# SCO0848 – Oxidoreductase in Streptomyces coelicolor

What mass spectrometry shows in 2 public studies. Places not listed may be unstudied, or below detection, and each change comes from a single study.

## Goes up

41 h vs 29 h after inoculation (after vs before phosphate depletion) — mycelium of Streptomyces coelicolor M145 from batch fermentations — quantified only in M145 41 h (n=3)
strain 2H1A vs wild type — Streptomyces coelicolor colonies grown on SFM agar — 3.1-fold (n=3)
strain 8H1B vs wild type — Streptomyces coelicolor colonies grown on SFM agar — 5.6-fold (n=3)
strain 9H1A vs wild type — Streptomyces coelicolor colonies grown on SFM agar — 3.6-fold (n=3)
strain 9H1B vs wild type — Streptomyces coelicolor colonies grown on SFM agar — 6.1-fold (n=3)